# Peptide-N(4)-(N-acetyl-beta-glucosaminyl)asparagine amidase (PNG1) in Saccharomyces cerevisiae

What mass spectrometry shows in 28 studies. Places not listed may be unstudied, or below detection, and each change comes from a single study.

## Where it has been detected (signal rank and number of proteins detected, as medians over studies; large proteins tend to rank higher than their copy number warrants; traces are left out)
- cultured cells; rank 2200 of 3700 (28 studies, middle half 1800 to 2500)

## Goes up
- tunicamycin (4 h) vs untreated — wild-type Saccharomyces cerevisiae cells grown in SCD medium — 2.1× (n=4)
- tunicamycin (4 h) vs untreated, in rpn4 deletion cells — wild-type Saccharomyces cerevisiae cells grown in SCD medium — 1.7× (n=4)
- 8 mM DTT (2 h) vs untreated — whole-cell homogenate of Saccharomyces cerevisiae (strain SSY122) cells grown in SCD medium — 8.8× (n=3)